# Drosophila melanogaster Dmel\CG6067 (Peptidase S1 domain-containing protein)

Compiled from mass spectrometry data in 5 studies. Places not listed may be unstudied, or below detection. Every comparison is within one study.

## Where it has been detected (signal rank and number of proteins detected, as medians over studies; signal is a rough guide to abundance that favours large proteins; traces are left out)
* head; #2400 of 5300 (3 studies, 1500 to 2800)

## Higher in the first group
* dissected guts of adult male Drosophila melanogaster; P. entomophila infection (6 h) vs uninfected: 2.9-fold (n=5)
* dissected guts of adult male Drosophila melanogaster; P. entomophila infection (16 h) vs uninfected: 2.9-fold (n=5)
* dissected guts of adult female Drosophila melanogaster; P. entomophila infection (16 h) vs uninfected: 3.1-fold (n=5)

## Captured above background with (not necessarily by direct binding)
* NeutrAvidin pull-downs of biotinylated proteins from fat body of Drosophila melanogaster larvae 6 h after wing imaginal disc ablation; Golgi Mgat2-TurboID vs cytosolic V5-TurboID labeling: 17-fold (n=3)
* NeutrAvidin pull-downs of biotinylated proteins from fat body of Drosophila melanogaster larvae 6 h after wing imaginal disc ablation; ER BirA*G3-ER vs cytosolic V5-TurboID labeling: 23-fold (n=3)
* NeutrAvidin pull-downs of biotinylated proteins from fat body of Drosophila melanogaster larvae 6 h after wing imaginal disc ablation; Golgi Mgat2-TurboID vs lacZ without TurboID: 21-fold (n=3)
* NeutrAvidin pull-downs of biotinylated proteins from fat body of Drosophila melanogaster larvae 0 h after wing imaginal disc ablation; Golgi Mgat2-TurboID vs cytosolic V5-TurboID labeling: 15-fold (n=3); this study has 3 more such comparisons